Motile vesicles versus large extracellular vesicles from mouse 4T1 breast cancer cells [1-221 of 3545]

This compares motile vesicles (MoVes), shed from the trailing edge of migrating cells, with the general large extracellular vesicle pellet from the same mouse 4T1 mammary carcinoma cultures. Both are large vesicle types, but MoVes are reported to carry organelles such as mitochondria and genomic DNA.

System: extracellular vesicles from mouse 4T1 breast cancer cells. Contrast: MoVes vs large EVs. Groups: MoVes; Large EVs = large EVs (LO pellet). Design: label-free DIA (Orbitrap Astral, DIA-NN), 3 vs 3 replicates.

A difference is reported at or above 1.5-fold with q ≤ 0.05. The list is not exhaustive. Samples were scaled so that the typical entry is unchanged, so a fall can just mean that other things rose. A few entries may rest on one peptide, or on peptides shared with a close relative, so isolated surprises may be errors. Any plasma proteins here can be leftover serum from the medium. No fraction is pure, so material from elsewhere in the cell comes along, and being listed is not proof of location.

Of 4651 proteins tested, 1774 were higher and 1771 lower in “MoVes” than in “Large EVs”.

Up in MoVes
  Txn2, Thioredoxin, mitochondrial: 130x, 3/3 agree
  Tmem14c, Transmembrane protein 14C: 120x, 3/3 agree
  Fdx2, Ferredoxin-2, mitochondrial: 99x, 3/3 agree
  Fxn, Frataxin, mitochondrial: 89x, 3/3 agree
  Usp19, Ubiquitin carboxyl-terminal hydrolase 19: 75x, 3/3 agree
  Gcsh, Glycine cleavage system H protein, mitochondrial: 73x, 3/3 agree
  Dnajc15, DnaJ homolog subfamily C member 15: 66x, 3/3 agree
  Cs, Citrate synthase, mitochondrial: 60x, 3/3 agree
  Txnrd2, Thioredoxin reductase 2, mitochondrial: 56x, 3/3 agree
  Sod2, Superoxide dismutase [Mn], mitochondrial: 50x, 3/3 agree
  Grsf1, G-rich sequence factor 1: 49x, 3/3 agree
  Nt5dc3, 5'-nucleotidase domain-containing protein 3: 49x, 3/3 agree
  Isca1, Iron-sulfur cluster assembly 1 homolog, mitochondrial: 48x, 3/3 agree
  Manf, Mesencephalic astrocyte-derived neurotrophic factor: 45x, 3/3 agree
  Nipsnap3b, Protein NipSnap homolog 3B: 45x, 3/3 agree
  Got2, Aspartate aminotransferase, mitochondrial: 44x, 3/3 agree
  Dld, Dihydrolipoyl dehydrogenase, mitochondrial: 44x, 3/3 agree
  Npc2, NPC intracellular cholesterol transporter 2: 43x, 3/3 agree
  Mrpl9, Large ribosomal subunit protein bL9m: 42x, 3/3 agree
  Sdhaf2, Succinate dehydrogenase assembly factor 2, mitochondrial: 39x, 3/3 agree
  Me2, NAD-dependent malic enzyme, mitochondrial: 38x, 3/3 agree
  Timm17a, Mitochondrial import inner membrane translocase subunit Tim17-A: 38x, 3/3 agree
  Mrpl19, Large ribosomal subunit protein bL19m: 37x, 3/3 agree
  Cpt2, Carnitine O-palmitoyltransferase 2, mitochondrial: 37x, 3/3 agree
  Tmem70, Transmembrane protein 70, mitochondrial: 36x, 3/3 agree
  Phyhip, Phytanoyl-CoA hydroxylase-interacting protein: 35x, 3/3 agree
  Oat, Ornithine aminotransferase, mitochondrial: 35x, 3/3 agree
  Grpel1, GrpE protein homolog 1, mitochondrial: 34x, 3/3 agree
  Mrpl55, Large ribosomal subunit protein mL55: 34x, 3/3 agree
  Mrpl11, Large ribosomal subunit protein uL11m: 33x, 3/3 agree
  Serpina3k, Serine protease inhibitor A3K: 32x, 3/3 agree
  Mrps21, Small ribosomal subunit protein bS21m: 32x, 3/3 agree
  Metap1d, Methionine aminopeptidase 1D, mitochondrial: 31x, 3/3 agree
  Chchd1, Small ribosomal subunit protein mS37: 31x, 3/3 agree
  Gusb, Beta-glucuronidase: 30x, 3/3 agree
  Mthfd2, Bifunctional methylenetetrahydrofolate dehydrogenase/cyclohydrolase, mitochondrial: 30x, 3/3 agree
  Cxadr, Coxsackievirus and adenovirus receptor homolog: 30x, 3/3 agree
  Mrpl17, Large ribosomal subunit protein bL17m: 29x, 3/3 agree
  Ppif, Peptidyl-prolyl cis-trans isomerase F, mitochondrial: 29x, 3/3 agree
  Creld2, Protein disulfide isomerase Creld2: 29x, 3/3 agree
  Arsb, Arylsulfatase B: 28x, 3/3 agree
  Ivd, Isovaleryl-CoA dehydrogenase, mitochondrial: 28x, 3/3 agree
  Polrmt, DNA-directed RNA polymerase, mitochondrial: 28x, 3/3 agree
  Ngrn, Neugrin: 27x, 3/3 agree
  Mdh2, Malate dehydrogenase, mitochondrial: 27x, 3/3 agree
  Tmem186, Transmembrane protein 186: 27x, 3/3 agree
  Bphl, Serine hydrolase BPHL: 27x, 3/3 agree
  Xpnpep3, Xaa-Pro aminopeptidase 3: 27x, 3/3 agree
  Pdf, Peptide deformylase, mitochondrial: 26x, 3/3 agree
  Mterf3, Transcription termination factor 3, mitochondrial: 26x, 3/3 agree
  Cd63, CD63 antigen: 26x, 3/3 agree
  Acp5, Tartrate-resistant acid phosphatase type 5: 26x, 3/3 agree
  Ssbp1, Single-stranded DNA-binding protein, mitochondrial: 26x, 3/3 agree
  Mrpl40, Large ribosomal subunit protein mL40: 26x, 3/3 agree
  Mrpl33, Large ribosomal subunit protein bL33m: 25x, 3/3 agree
  Tmem160, Transmembrane protein 160: 25x, 3/3 agree
  C1qbp, Complement component 1 Q subcomponent-binding protein, mitochondrial: 25x, 3/3 agree
  Aldh5a1, Succinate-semialdehyde dehydrogenase, mitochondrial: 25x, 3/3 agree
  Mydgf, Myeloid-derived growth factor: 25x, 3/3 agree
  Mrpl46, Large ribosomal subunit protein mL46: 25x, 3/3 agree
  Lif, Leukemia inhibitory factor: 25x, 3/3 agree
  Ndufab1, Acyl carrier protein, mitochondrial: 25x, 3/3 agree
  Ctsc, Dipeptidyl peptidase 1: 24x, 3/3 agree
  Nfu1, NFU1 iron-sulfur cluster scaffold homolog, mitochondrial: 24x, 3/3 agree
  Hadh, Hydroxyacyl-coenzyme A dehydrogenase, mitochondrial: 24x, 3/3 agree
  Prdx3, Thioredoxin-dependent peroxide reductase, mitochondrial: 24x, 3/3 agree
  Oma1, Metalloendopeptidase OMA1, mitochondrial: 24x, 3/3 agree
  Mrps35, Small ribosomal subunit protein mS35: 23x, 3/3 agree
  Gadd45gip1, Large ribosomal subunit protein mL64: 23x, 3/3 agree
  Nenf, Neudesin: 23x, 3/3 agree
  Fkbp9, Peptidyl-prolyl cis-trans isomerase FKBP9: 23x, 3/3 agree
  Supv3l1, ATP-dependent RNA helicase SUPV3L1, mitochondrial: 23x, 3/3 agree
  Mrpl3, Large ribosomal subunit protein uL3m: 22x, 3/3 agree
  Fam3c, Protein FAM3C: 22x, 3/3 agree
  Coq9, Ubiquinone biosynthesis protein COQ9, mitochondrial: 22x, 3/3 agree
  Mrpl1, Large ribosomal subunit protein uL1m: 22x, 3/3 agree
  Tfb2m, Dimethyladenosine transferase 2, mitochondrial: 22x, 3/3 agree
  Mrpl38, Large ribosomal subunit protein mL38: 22x, 3/3 agree
  Them4, Acyl-coenzyme A thioesterase THEM4: 22x, 3/3 agree
  Calr, Calreticulin: 22x, 3/3 agree
  Mtres1, Mitochondrial transcription rescue factor 1: 22x, 3/3 agree
  Gatb, Glutamyl-tRNA(Gln) amidotransferase subunit B, mitochondrial: 22x, 3/3 agree
  F11r, Junctional adhesion molecule A: 22x, 3/3 agree
  Glrx2, Glutaredoxin-2, mitochondrial: 22x, 3/3 agree
  Plbd2, Putative phospholipase B-like 2: 22x, 3/3 agree
  Rtn4ip1, NAD(P)H oxidoreductase RTN4IP1, mitochondrial: 21x, 3/3 agree
  Mrpl22, Large ribosomal subunit protein uL22m: 21x, 3/3 agree
  Nup210, Nuclear pore membrane glycoprotein 210: 21x, 3/3 agree
  Cycs, Cytochrome c, somatic: 21x, 3/3 agree
  Spryd4, SPRY domain-containing protein 4: 21x, 3/3 agree
  Mrps30, Large ribosomal subunit protein mL65: 21x, 3/3 agree
  Mrpl43, Large ribosomal subunit protein mL43: 21x, 3/3 agree
  Lrpprc, Leucine-rich PPR motif-containing protein, mitochondrial: 21x, 3/3 agree
  Adam15, Disintegrin and metalloproteinase domain-containing protein 15: 21x, 3/3 agree
  Siae, Sialate O-acetylesterase: 21x, 3/3 agree
  Ptcd3, Small ribosomal subunit protein mS39: 21x, 3/3 agree
  Ppt1, Palmitoyl-protein thioesterase 1: 21x, 3/3 agree
  Mrpl41, Large ribosomal subunit protein mL41: 20x, 3/3 agree
  Ndufv3, NADH dehydrogenase [ubiquinone] flavoprotein 3, mitochondrial: 20x, 3/3 agree
  Ppib, Peptidyl-prolyl cis-trans isomerase B: 20x, 3/3 agree
  Aga, N(4)-(beta-N-acetylglucosaminyl)-L-asparaginase: 20x, 3/3 agree
  Ctbs, Di-N-acetylchitobiase: 20x, 3/3 agree
  Ndufs4, NADH dehydrogenase [ubiquinone] iron-sulfur protein 4, mitochondrial: 20x, 3/3 agree
  Hspe1, 10 kDa heat shock protein, mitochondrial: 20x, 3/3 agree
  Glb1, Beta-galactosidase: 20x, 3/3 agree

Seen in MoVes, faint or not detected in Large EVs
  Ung, Uracil-DNA glycosylase: 3/3 replicates
  C1qtnf3, Complement C1q tumor necrosis factor-related protein 3: 3/3 replicates
  Coa7, Cytochrome c oxidase assembly factor 7: 3/3 replicates
  Sdhaf4, Succinate dehydrogenase assembly factor 4, mitochondrial: 3/3 replicates
  Ccdc134, Coiled-coil domain-containing protein 134: 3/3 replicates
  Hpdl, 4-hydroxyphenylpyruvate dioxygenase-like protein: 3/3 replicates
  Chdh, Choline dehydrogenase, mitochondrial: 3/3 replicates
  Lrp12, Low-density lipoprotein receptor-related protein 12: 3/3 replicates
  Slc25a37, Mitoferrin-1: 3/3 replicates
  Kdelr2, ER lumen protein-retaining receptor 2: 3/3 replicates
  Tmem69, Transmembrane protein 69: 3/3 replicates
  Cebpzos, Protein CEBPZOS: 3/3 replicates

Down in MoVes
  Rps18, Small ribosomal subunit protein uS13: 75x, 3/3 agree
  Rps7, Small ribosomal subunit protein eS7: 60x, 3/3 agree
  Rps20, Small ribosomal subunit protein uS10: 57x, 3/3 agree
  Rpl27, Large ribosomal subunit protein eL27: 57x, 3/3 agree
  Rpl31, Large ribosomal subunit protein eL31: 53x, 3/3 agree
  Rps5, Small ribosomal subunit protein uS7: 53x, 3/3 agree
  Rpl15, Large ribosomal subunit protein eL15: 52x, 3/3 agree
  Rpl8, Large ribosomal subunit protein uL2: 47x, 3/3 agree
  Rpl4, Large ribosomal subunit protein uL4: 46x, 3/3 agree
  Rpl13, Large ribosomal subunit protein eL13: 43x, 3/3 agree
  Rpl7a, Large ribosomal subunit protein eL8: 43x, 3/3 agree
  Rps3a, Small ribosomal subunit protein eS1: 43x, 3/3 agree
  Rpl12, Large ribosomal subunit protein uL11: 43x, 3/3 agree
  Rpl32, Large ribosomal subunit protein eL32: 42x, 3/3 agree
  Rpl14, Large ribosomal subunit protein eL14: 41x, 3/3 agree
  Rpl27a, Large ribosomal subunit protein uL15: 41x, 3/3 agree
  Rps6, Small ribosomal subunit protein eS6: 41x, 3/3 agree
  Rpl7, Large ribosomal subunit protein uL30: 41x, 3/3 agree
  Rps3, Small ribosomal subunit protein uS3: 41x, 3/3 agree
  Rpl18, Large ribosomal subunit protein eL18: 40x, 3/3 agree
  Rpl34, Large ribosomal subunit protein eL34: 40x, 3/3 agree
  Rps23, Small ribosomal subunit protein uS12: 40x, 3/3 agree
  Rps9, Small ribosomal subunit protein uS4: 39x, 3/3 agree
  Rpl24, Large ribosomal subunit protein eL24: 39x, 3/3 agree
  Rps14, Small ribosomal subunit protein uS11: 38x, 3/3 agree
  Rps8, Small ribosomal subunit protein eS8: 38x, 3/3 agree
  Rps4x, Small ribosomal subunit protein eS4: 38x, 3/3 agree
  Rpl6, Large ribosomal subunit protein eL6: 37x, 3/3 agree
  Rps16, Small ribosomal subunit protein uS9: 37x, 3/3 agree
  Rps2, Small ribosomal subunit protein uS5: 37x, 3/3 agree
  Rps19, Small ribosomal subunit protein eS19: 36x, 3/3 agree
  Rps13, Small ribosomal subunit protein uS15: 36x, 3/3 agree
  Rpl29, Large ribosomal subunit protein eL29: 35x, 3/3 agree
  Rpl39, Large ribosomal subunit protein eL39: 35x, 3/3 agree
  Iars1, Isoleucine--tRNA ligase, cytoplasmic: 35x, 3/3 agree
  Rps25, Small ribosomal subunit protein eS25: 34x, 3/3 agree
  Rps11, Small ribosomal subunit protein uS17: 34x, 3/3 agree
  Hnrnpu, Heterogeneous nuclear ribonucleoprotein U: 34x, 3/3 agree
  Rpl26, Large ribosomal subunit protein uL24: 33x, 3/3 agree
  Rps28, Small ribosomal subunit protein eS28: 33x, 3/3 agree
  Rpl13a, Large ribosomal subunit protein uL13: 33x, 3/3 agree
  Rpl28, Large ribosomal subunit protein eL28: 32x, 3/3 agree
  Rpl9, Large ribosomal subunit protein uL6: 32x, 3/3 agree
  Rpl35, Large ribosomal subunit protein uL29: 31x, 3/3 agree
  Rps10, Small ribosomal subunit protein eS10: 30x, 3/3 agree
  Dars1, Aspartate--tRNA ligase, cytoplasmic: 29x, 3/3 agree
  Rpl17, Large ribosomal subunit protein uL22: 28x, 3/3 agree
  Cct5, T-complex protein 1 subunit epsilon: 28x, 3/3 agree
  Rpl3, Large ribosomal subunit protein uL3: 27x, 3/3 agree
  Tardbp, TAR DNA-binding protein 43: 27x, 3/3 agree
  Ewsr1, RNA-binding protein EWS: 27x, 3/3 agree
  Lars1, Leucine--tRNA ligase, cytoplasmic: 27x, 3/3 agree
  Fubp1, Far upstream element-binding protein 1: 26x, 3/3 agree
  Nono, Non-POU domain-containing octamer-binding protein: 26x, 3/3 agree
  Snrnp70, U1 small nuclear ribonucleoprotein 70 kDa: 26x, 2/2 agree
  Mars1, Methionine--tRNA ligase, cytoplasmic: 26x, 3/3 agree
  Khsrp, Far upstream element-binding protein 2: 26x, 2/2 agree
  Cct3, T-complex protein 1 subunit gamma: 26x, 3/3 agree
  Ruvbl1, RuvB-like 1: 26x, 3/3 agree
  Papss1, Bifunctional 3'-phosphoadenosine 5'-phosphosulfate synthase 1: 25x, 2/2 agree
  Tcp1, T-complex protein 1 subunit alpha: 25x, 3/3 agree
  Lrp1b, Low-density lipoprotein receptor-related protein 1B: 25x, 2/2 agree
  Rpsa, Small ribosomal subunit protein uS2: 25x, 3/3 agree
  Eif3h, Eukaryotic translation initiation factor 3 subunit H: 24x, 3/3 agree
  Rpl11, Large ribosomal subunit protein uL5: 24x, 3/3 agree
  Cct4, T-complex protein 1 subunit delta: 24x, 3/3 agree
  Rpl35a, Large ribosomal subunit protein eL33: 24x, 3/3 agree
  Rps12, Small ribosomal subunit protein eS12: 24x, 3/3 agree
  Rpl21, Large ribosomal subunit protein eL21: 24x, 2/2 agree
  Rpl18a, Large ribosomal subunit protein eL20: 23x, 3/3 agree
  Pfkl, ATP-dependent 6-phosphofructokinase, liver type: 23x, 3/3 agree
  Rpl30, Large ribosomal subunit protein eL30: 23x, 3/3 agree
  Nolc1, Nucleolar and coiled-body phosphoprotein 1: 23x, 2/2 agree
  Nop58, Nucleolar protein 58: 23x, 2/2 agree
  Rps15a, Small ribosomal subunit protein uS8: 23x, 3/3 agree
  Wdr26, WD repeat-containing protein 26: 23x, 3/3 agree
  H1-4, Histone H1.4: 22x, 3/3 agree
  Cct6a, T-complex protein 1 subunit zeta: 22x, 3/3 agree
  Cct2, T-complex protein 1 subunit beta: 21x, 3/3 agree
  Rplp0, Large ribosomal subunit protein uL10: 21x, 3/3 agree
  Cct8, T-complex protein 1 subunit theta: 21x, 3/3 agree
  Rpl22, Large ribosomal subunit protein eL22: 21x, 3/3 agree
  H2az1, Histone H2A.Z: 21x, 3/3 agree
  Rbmxl1, RNA binding motif protein, X-linked-like-1: 21x, 3/3 agree
  Ruvbl2, RuvB-like 2: 21x, 3/3 agree
  Rps15, Small ribosomal subunit protein uS19: 20x, 3/3 agree
  Eif3f, Eukaryotic translation initiation factor 3 subunit F: 20x, 3/3 agree
  Farsb, Phenylalanine--tRNA ligase beta subunit: 20x, 3/3 agree
  Ndrg1, Protein NDRG1: 20x, 3/3 agree
  Sar1a, Small COPII coat GTPase SAR1A: 20x, 2/2 agree
  Ctbp1, C-terminal-binding protein 1: 20x, 2/2 agree
  Sfpq, Splicing factor, proline- and glutamine-rich: 19x, 3/3 agree
  Hnrnpd, Heterogeneous nuclear ribonucleoprotein D0: 19x, 3/3 agree
  Aimp2, Aminoacyl tRNA synthase complex-interacting multifunctional protein 2: 19x, 3/3 agree
  Ddx39a, ATP-dependent RNA helicase DDX39A: 19x, 3/3 agree
  Rack1, Small ribosomal subunit protein RACK1: 19x, 3/3 agree
  Thumpd1, THUMP domain-containing protein 1: 18x, 3/3 agree
  Arl6ip5, PRA1 family protein 3: 18x, 3/3 agree
  Tubg1, Tubulin gamma-1 chain: 18x, 3/3 agree
  Anp32e, Acidic leucine-rich nuclear phosphoprotein 32 family member E: 18x, 2/2 agree
  Tubb2a, Tubulin beta-2A chain: 18x, 3/3 agree
  Tubb4a, Tubulin beta-4A chain: 18x, 3/3 agree
  Srsf3, Serine/arginine-rich splicing factor 3: 18x, 3/3 agree
  Rpl5, Large ribosomal subunit protein uL18: 18x, 3/3 agree

Proteins higher in MoVes are overwhelmingly mitochondrial, including iron–sulfur cluster proteins (frataxin, ferredoxin-2, Isca1), matrix enzymes and mitochondrial ribosomal subunits. Cytosolic ribosomal proteins are about 37- to 75-fold lower in MoVes. Such large differences reflect which organelles each vesicle type contains.